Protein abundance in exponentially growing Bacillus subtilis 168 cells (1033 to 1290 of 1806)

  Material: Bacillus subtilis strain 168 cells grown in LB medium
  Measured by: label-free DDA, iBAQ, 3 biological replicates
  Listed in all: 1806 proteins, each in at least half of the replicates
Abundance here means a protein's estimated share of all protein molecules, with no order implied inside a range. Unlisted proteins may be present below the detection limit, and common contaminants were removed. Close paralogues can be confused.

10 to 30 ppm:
adeC (Adenine deaminase); ansR (HTH-type transcriptional regulator AnsR); aroB (3-dehydroquinate synthase); aroD (3-dehydroquinate dehydratase); aroK (Shikimate kinase); atpB (ATP synthase subunit a); bdbA (SPbeta prophage-derived disulfide bond formation protein A); bshC (Putative cysteine ligase BshC); buk (Probable butyrate kinase); cadA (Cadmium, zinc and cobalt-transporting ATPase); cah (Cephalosporin-C deacetylase); ccpN (Transcriptional repressor CcpN); cheC (CheY-P phosphatase CheC); cheR (Chemotaxis protein methyltransferase); clpE (ATP-dependent Clp protease ATP-binding subunit ClpE); clpQ (ATP-dependent protease subunit ClpQ); coaA (Pantothenate kinase); coaE (Dephospho-CoA kinase); comA (Transcriptional regulatory protein ComA); comX (ComX pheromone); csbB (Putative glycosyltransferase CsbB); csrA (Translational regulator CsrA); ctaB2 (Protoheme IX farnesyltransferase 2); cysI (Sulfite reductase [NADPH] hemoprotein beta-component); cysJ (Sulfite reductase [NADPH] flavoprotein alpha-component); czrA (HTH-type transcriptional repressor CzrA).
degS (Signal transduction histidine-protein kinase/phosphatase DegS); dfrA (Dihydrofolate reductase); dhaS (Putative aldehyde dehydrogenase DhaS); dhbC (Isochorismate synthase DhbC); dinB (Protein DinB); divIB (Cell division protein DivIB); dltB (Teichoic acid D-alanyltransferase); dnaI (Replicative helicase loader DnaI); dnaX (DNA polymerase III subunit tau); dxs (1-deoxy-D-xylulose-5-phosphate synthase); ecfA (Energy-coupling factor transporter ATP-binding protein EcfA1); ecfAB (Energy-coupling factor transporter ATP-binding protein EcfA2); ecsA (ABC-type transporter ATP-binding protein EcsA); fadR (Fatty acid metabolism regulator protein); fbp (Fructose-1,6-bisphosphatase class 3); flgB (Flagellar basal body rod protein FlgB); flgM (Negative regulator of flagellin synthesis); flhP (Flagellar hook-basal body complex protein FlhP); fliD (Flagellar hook-associated protein 2); fliH (Probable flagellar assembly protein FliH); ganS (Galactooligosaccharide-binding protein); gcvPA (Probable glycine dehydrogenase (decarboxylating) subunit 1); gcvPB (Probable glycine dehydrogenase (decarboxylating) subunit 2); ggaB (Minor teichoic acid biosynthesis protein GgaB); glcF (Probable glycolate oxidase iron-sulfur subunit); glpP (Glycerol uptake operon antiterminator regulatory protein).
gmuA (PTS system oligo-beta-mannoside-specific EIIA component); gntK (Gluconokinase); hepT (Heptaprenyl diphosphate synthase component 2); hom (Homoserine dehydrogenase); htrA (Serine protease Do-like HtrA); iolB (5-deoxy-glucuronate isomerase); iolH (Protein IolH); iolI (Inosose isomerase); iscS2 (Putative cysteine desulfurase IscS 2); khpB (RNA-binding protein KhpB); levD (PTS system fructose-specific EIIA component); licC (Lichenan permease IIC component); lrpC (HTH-type transcriptional regulator LrpC); ltaS1 (Lipoteichoic acid synthase 1); lutP (L-lactate permease); lysA (Diaminopimelate decarboxylase); lytG (Exo-glucosaminidase LytG); mdtP (Multidrug transporter protein MdtP); mdtR (HTH-type transcriptional repressor MdtR); menA (1,4-dihydroxy-2-naphthoate octaprenyltransferase); menF (Isochorismate synthase MenF); metE (5-methyltetrahydropteroyltriglutamate--homocysteine methyltransferase); metP (Methionine import system permease protein MetP); mfd (Transcription-repair-coupling factor); mgtE (Magnesium transporter MgtE); minC (Septum site-determining protein MinC).
mnmE (tRNA modification GTPase MnmE); moaB (Molybdenum cofactor biosynthesis protein B); mrnC (Mini-ribonuclease 3); mtnD (Acireductone dioxygenase); mutSB (Putative endonuclease MutS2); nagP (PTS system N-acetylglucosamine-specific EIICB component); nfeD1 (Membrane protein NfeD1b); ohrR (Organic hydroperoxide resistance transcriptional regulator); parE (DNA topoisomerase 4 subunit B); pbpA (Penicillin-binding protein 2A); pbpB (Penicillin-binding protein 2B); pbpX (Putative penicillin-binding protein PbpX); pcrA (ATP-dependent DNA helicase PcrA); pcrB (Heptaprenylglyceryl phosphate synthase); pdaC (Peptidoglycan-N-acetylmuramic acid deacetylase PdaC); pgpH (Cyclic-di-AMP phosphodiesterase PgpH); pgsA (CDP-diacylglycerol--glycerol-3-phosphate 3-phosphatidyltransferase); phoR (Alkaline phosphatase synthesis sensor protein PhoR); pnbA (Para-nitrobenzyl esterase); polA (DNA polymerase I); polX (DNA polymerase/3'-5' exonuclease PolX); prmC (Release factor glutamine methyltransferase); proB (Glutamate 5-kinase 1); proG (Pyrroline-5-carboxylate reductase 3); psd (Phosphatidylserine decarboxylase proenzyme); purB (Adenylosuccinate lyase).
purE (N5-carboxyaminoimidazole ribonucleotide mutase); purS (Phosphoribosylformylglycinamidine synthase subunit PurS); pxpA (5-oxoprolinase subunit A); pxpB (5-oxoprolinase subunit B); queE (7-carboxy-7-deazaguanine synthase); recJ (Single-stranded-DNA-specific exonuclease RecJ); rghR (HTH-type transcriptional repressor RghR); ribT (Protein RibT); rlmCD (23S rRNA (uracil-C(5))-methyltransferase RlmCD); rlmH (Ribosomal RNA large subunit methyltransferase H); rnhA (14.7 kDa ribonuclease H-like protein); rnhC (Ribonuclease HIII); rnz (Ribonuclease Z); rocA (1-pyrroline-5-carboxylate dehydrogenase); rsbS (RsbT antagonist protein RsbS); rsbX (Phosphoserine phosphatase RsbX); rsgA (Small ribosomal subunit biogenesis GTPase RsgA); rsiW (Anti-sigma-W factor RsiW); rsmE (Ribosomal RNA small subunit methyltransferase E); rsmI (Ribosomal RNA small subunit methyltransferase I); scpB (Segregation and condensation protein B); sigH (RNA polymerase sigma-H factor); sipS (Signal peptidase I S); swrB (Swarming motility protein SwrB); tagA (N-acetylglucosaminyldiphosphoundecaprenol N-acetyl-beta-D-mannosaminyltransferase); tagG (Teichoic acid translocation permease protein TagG).
tlpB (Methyl-accepting chemotaxis protein TlpB); truB (tRNA pseudouridine synthase B); tsaD (tRNA N6-adenosine threonylcarbamoyltransferase); tseB (Probable cell wall elongation regulator TseB); ugtP (Processive diacylglycerol beta-glucosyltransferase); uppP (Undecaprenyl-diphosphatase); uppS (Isoprenyl transferase); uvrA (UvrABC system protein A); walK (Sensor histidine kinase WalK); whiA (Probable cell division protein WhiA); xlyB (N-acetylmuramoyl-L-alanine amidase XlyB); xpt (Xanthine phosphoribosyltransferase); xre (HTH-type transcriptional regulator Xre); yaaN (Uncharacterized protein YaaN); yaaR (Uncharacterized protein YaaR); ybaJ (Uncharacterized methyltransferase YbaJ); ycbJ (Uncharacterized protein YcbJ); ycdA (Uncharacterized lipoprotein YcdA); yclP (Petrobactin import ATP-binding protein YclP); ycnL (Uncharacterized protein YcnL); ycsN (Uncharacterized oxidoreductase YcsN); yczG (Uncharacterized HTH-type transcriptional regulator YczG); ydbB (Uncharacterized protein YdbB); ydeB (Putative transcription factor YdeB); ydeM (Uncharacterized protein YdeM); ydeS (Uncharacterized HTH-type transcriptional regulator YdeS).
ydhK (Uncharacterized protein YdhK); ydiP (Type II methyltransferase M2.BsuMI); ydjG (Uncharacterized protein YdjG); ydjH (UPF0603 protein YdjH); ydjN (Uncharacterized protein YdjN); yeaC (Uncharacterized protein YeaC); yebC (Uncharacterized protein YebC); yebG (Uncharacterized protein YebG); yerA (Putative adenine deaminase YerA); yerB (Putative lipoprotein YerB); yetH (Uncharacterized protein YetH); yfhJ (Uncharacterized protein YfhJ); yfhM (AB hydrolase superfamily protein YfhM); yfiT (Putative metal-dependent hydrolase YfiT); yfkA (Putative protein YfkA); yfkI (Uncharacterized protein YfkI); yflK (Uncharacterized protein YflK); yfmF (Fe(3+)-citrate import ATP-binding protein YfmF); ygaD (Putative multidrug export ATP-binding/permease protein YgaD); ygxA (Uncharacterized protein YgxA); yhcI (Uncharacterized protein YhcI); yhdL (Probable anti-sigma-M factor YhdL); yhdR (Putative aspartate aminotransferase YhdR); yheG (Uncharacterized protein YheG); yisX (Uncharacterized protein YisX); yitI (Uncharacterized N-acetyltransferase YitI).
yjbI (Group 2 truncated hemoglobin YjbI); yjbM (GTP pyrophosphokinase YjbM); yjcM (Uncharacterized protein YjcM); yjdA (Uncharacterized oxidoreductase YjdA); ykzF (Uncharacterized protein YkzF); ylbG (UPF0298 protein YlbG); ylbL (Uncharacterized protein YlbL); ylmD (Purine nucleoside phosphorylase YlmD); ylxP (Uncharacterized protein YlxP); ymfI (Uncharacterized oxidoreductase YmfI); ynbB (Uncharacterized protein YnbB); yneN (Thioredoxin-like protein YneN); yoaF (Uncharacterized protein YoaF); yobJ (Uncharacterized protein YobJ); yobK (Immunity protein YobK); yocC (Uncharacterized protein YocC); yocD (Putative carboxypeptidase YocD); yoeD (Uncharacterized protein YoeD); yokE (SPbeta prophage-derived uncharacterized protein YokE); yolB (SPbeta prophage-derived uncharacterized protein YolB); yopQ (SPbeta prophage-derived uncharacterized protein YopQ); yopR (SPbeta prophage-derived uncharacterized protein YopR); yorB (SPbeta prophage-derived uncharacterized protein YorB); ypcP (5'-3' exonuclease); ypiB (UPF0302 protein YpiB); yppE (Uncharacterized protein YppE).
ypvA (Probable ATP-dependent helicase YpvA); ypzJ (Uncharacterized protein YpzJ); yqeM (Putative methyltransferase YqeM); yqfB (Membrane protein YqfB); yqgN (Uncharacterized protein YqgN); yqiS (Probable phosphate butyryltransferase); yqjL (Uncharacterized protein YqjL); yqkE (Uncharacterized protein YqkE); yqxC (Putative rRNA methyltransferase YqxC); yrhG (Uncharacterized transporter YrhG); ysmA (Uncharacterized protein YsmA); ysmB (Uncharacterized HTH-type transcriptional regulator YsmB); ysnB (Probable metallophosphoesterase YsnB); yszB (UPF0735 ACT domain-containing protein YszB); ytcJ (Putative amidohydrolase YtcJ); ytfP (Uncharacterized protein YtfP); ythP (Uncharacterized ABC transporter ATP-binding protein YthP); ytkA (Uncharacterized protein YtkA); ytkD (Putative 8-oxo-dGTP diphosphatase YtkD); ytrB (ABC transporter ATP-binding protein YtrB); ytrF (ABC transporter permease YtrF); yugH (Putative aminotransferase YugH); yukC (ESX secretion system protein YukC); yutK (Uncharacterized transporter YutK); yuxH (Uncharacterized protein YuxH); yuzD (Putative disulfide oxidoreductase YuzD).
yvaQ (Putative sensory transducer protein YvaQ); yvbT (Uncharacterized protein YvbT); yvcI (Uncharacterized Nudix hydrolase YvcI); yvdT (Uncharacterized HTH-type transcriptional regulator YvdT); yvrO (Uncharacterized ABC transporter ATP-binding protein YvrO); yvrP (Putative efflux system protein YvrP); yvyE (IMPACT family member YvyE); ywaC (GTP pyrophosphokinase YwaC); ywbD (Putative ribosomal RNA large subunit methyltransferase YwbD); ywhA (Uncharacterized HTH-type transcriptional regulator YwhA); ywjA (Uncharacterized ABC transporter ATP-binding protein YwjA); ywjB (Uncharacterized protein YwjB); ywjG (Uncharacterized protein YwjG); ywlG (UPF0340 protein YwlG); ywnG (Uncharacterized protein YwnG); ywoC (Uncharacterized isochorismatase family protein YwoC); ywqG (Uncharacterized protein YwqG); ywqK (Immunity protein YwqK); yxaF (Uncharacterized HTH-type transcriptional regulator YxaF); yyaQ (Uncharacterized protein YyaQ); yycH (Two-component system WalR/WalK regulatory protein YycH); yycI (Two-component system WalR/WalK regulatory protein YycI); yydI (Probable peptide export ATP-binding protein YydI); znuC (High-affinity zinc uptake system ATP-binding protein ZnuC).